yvyC (Uncharacterized protein YvyC), Bacillus subtilis

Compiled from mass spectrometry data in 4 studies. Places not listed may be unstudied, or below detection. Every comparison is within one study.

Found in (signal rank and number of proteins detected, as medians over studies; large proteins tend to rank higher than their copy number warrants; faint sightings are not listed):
  cultured cells | #790 of 1700 (2 studies, 720 to 870)
  pellicle biofilm | #1200 of 2500 (1 study)

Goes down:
  Bacillus subtilis PY79 wild-type cells | 3% ethanol (60 min) vs untreated | quantified only in WT untreated (n=3)
  pellicle biofilm of Bacillus subtilis NCIB 3610 | 20 h vs 8 h of biofilm growth | 12× (n=3)
  pellicle biofilm of Bacillus subtilis NCIB 3610 | 32 h vs 8 h of biofilm growth | 24× (n=3)